Hordeum vulgare A0A287M2L0, S5 DRBM domain-containing protein

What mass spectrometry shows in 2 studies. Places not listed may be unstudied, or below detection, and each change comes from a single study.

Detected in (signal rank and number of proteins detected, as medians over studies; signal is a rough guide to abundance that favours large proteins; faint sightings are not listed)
• root: no. 92 of 1900 (1 study)
• shoot: no. 110 of 1800 (1 study)
• root tip: no. 180 of 3900 (1 study)

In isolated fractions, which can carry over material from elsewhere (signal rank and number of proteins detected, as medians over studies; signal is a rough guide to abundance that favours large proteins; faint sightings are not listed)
• root tip, chromosome-depleted fraction: no. 120 of 4200 (1 study)
• root tip, chromosomes: no. 150 of 3400 (1 study)